# SLA-DRA – MHC class II DR-alpha in Sus scrofa

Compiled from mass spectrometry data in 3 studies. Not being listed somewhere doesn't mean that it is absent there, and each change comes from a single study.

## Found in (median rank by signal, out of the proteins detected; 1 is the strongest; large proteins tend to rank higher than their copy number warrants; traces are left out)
• lung upper lobe  rank 600 of 2900 (1 study)
• lung lower lobe  rank 690 of 3200 (1 study)
• vocal fold  rank 650 of 1600 (1 study)
• small intestine submucosa  rank 790 of 1300 (1 study)
• pituitary gland  rank 2200 of 6400 (1 study)